== Zea mays GLU1 4-hydroxy-7-methoxy-3-oxo-3,4-dihydro-2H-1,4-benzoxazin-2-yl glucoside beta-D-glucosidase 1, chloroplastic ==

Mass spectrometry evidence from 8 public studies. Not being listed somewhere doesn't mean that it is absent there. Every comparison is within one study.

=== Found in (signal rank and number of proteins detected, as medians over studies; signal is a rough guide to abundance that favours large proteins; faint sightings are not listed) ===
root (Zea mays with Herbaspirillum seropedicae): no. 33 of 1000 (1 study)
root: no. 53 of 1600 (4 studies, 16 to 290)
callus: no. 300 of 1400 (1 study)

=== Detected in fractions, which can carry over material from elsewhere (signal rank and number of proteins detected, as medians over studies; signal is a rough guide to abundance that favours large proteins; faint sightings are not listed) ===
root apoplast, apoplastic fluid: no. 68 of 1200 (1 study)
leaf, depleted of abundant proteins: no. 560 of 2100 (1 study)

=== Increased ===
callus induced from immature embryo (one month) vs immature embryo, in callus induced in culture from immature zygotic embryos of maize Tuxpeño VS-535 vs immature zygotic embryos of maize Tuxpeño VS-535: quantified only in Callus from immature (n=3)
callus induced from mature embryo (one month) vs mature embryo, in callus induced in culture from mature zygotic embryos of maize Tuxpeño VS-535 vs mature zygotic embryos of maize Tuxpeño VS-535: quantified only in Callus from mature (n=3)
live vs autoclaved Andropogon inoculum, both under drought, in roots of greenhouse-grown maize plants inoculated with Andropogon virginicus soil rhizobiota: 1.8-fold (n=3)

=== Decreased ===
low nitrogen (10% N) vs high nitrogen (100% N), in roots of popcorn inbred line P2 (high nitrogen use efficiency) at V6 stage: 2.6-fold (n=3)